Staphylococcus aureus triacylglycerol lipase (lip)

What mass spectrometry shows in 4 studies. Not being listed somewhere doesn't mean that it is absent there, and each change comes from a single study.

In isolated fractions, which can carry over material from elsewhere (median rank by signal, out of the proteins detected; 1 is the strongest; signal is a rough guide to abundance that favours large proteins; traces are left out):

- cultured cells, culture medium; rank 26 of 950 (2 studies, 4 to 48)

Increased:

- cells of Staphylococcus aureus USA300 LAC grown in TSB | 6 h vs 3 h of growth | 12× (n=4)
- cells of Staphylococcus aureus USA300 LAC grown in TSB | 16 h vs 3 h of growth | 15× (n=4)
- secreted proteins from Staphylococcus aureus USA300 LAC cultures grown in TSB | 6 h vs 3 h of growth | 20× (n=4)
- secreted proteins from Staphylococcus aureus USA300 LAC cultures grown in TSB | 16 h vs 3 h of growth | 13× (n=4)
- Staphylococcus aureus JE2 (MRSA) cultures grown on agar | growth in milk vs growth on BHI | 4.2× (n=5)
- Staphylococcus aureus JE2 (MRSA) cultures grown on agar | growth in milk vs growth on bovine serum | 41× (n=5)

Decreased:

- secreted proteins (TCA-precipitated culture supernatant) of Staphylococcus aureus USA300 LAC grown in TSB for 5 h | xdrA mutant vs wild type, mid-exponential phase (5 h) | 1.9× (n=3)
- secreted proteins (TCA-precipitated culture supernatant) of Staphylococcus aureus USA300 LAC grown in TSB for 15 h | xdrA mutant vs wild type, stationary phase (15 h) | 1.6× (n=3)
- Staphylococcus aureus USA300 LAC wild-type cells grown in TSB | 500 µM 2,2-dipyridyl (6 h) vs untreated | 1.7× (n=3)
- Staphylococcus aureus JE2 (MRSA) cultures grown on agar | growth on bovine serum vs growth on BHI | 8.8× (n=5)